Title: krt7 Keratin 7, Xenopus tropicalis

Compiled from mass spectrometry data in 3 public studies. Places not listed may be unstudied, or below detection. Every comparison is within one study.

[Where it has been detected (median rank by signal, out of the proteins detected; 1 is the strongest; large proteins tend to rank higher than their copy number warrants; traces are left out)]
* toe tip with claw	#37 of 2100 (1 study)
* back skin	#90 of 2100 (1 study)
* toe tip	#260 of 2300 (1 study)
* stratum corneum	#110 of 290 (1 study)

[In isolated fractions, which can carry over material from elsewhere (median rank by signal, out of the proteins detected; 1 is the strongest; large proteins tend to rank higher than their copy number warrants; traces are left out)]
* skin, stratum corneum	#100 of 1200 (1 study)

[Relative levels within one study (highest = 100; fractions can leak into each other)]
* toe tip with claw 100, back skin 31, toe tip 8

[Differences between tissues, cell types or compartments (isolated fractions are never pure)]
* clawless outer toe tips vs back skin [Xenopus tropicalis]: 3.9x lower (n=3)
* clawed inner toe tips vs back skin [Xenopus tropicalis]: 2.8x higher (n=3)